# Staphylococcus aureus SAUSA300_pUSA010001 (Replication protein) [A0A0H2XJ78]

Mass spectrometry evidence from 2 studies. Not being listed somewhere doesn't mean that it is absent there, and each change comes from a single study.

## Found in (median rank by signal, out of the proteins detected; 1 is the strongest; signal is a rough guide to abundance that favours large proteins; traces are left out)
- cultured cells | #1200 of 1900 (1 study)

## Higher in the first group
- 16 h vs 3 h of growth, in cells of Staphylococcus aureus USA300 LAC grown in TSB: 1.6-fold (n=4)

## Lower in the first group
- 500 µM 2,2-dipyridyl (6 h) vs untreated, in Staphylococcus aureus USA300 LAC wild-type cells grown in TSB: 1.9-fold (n=3)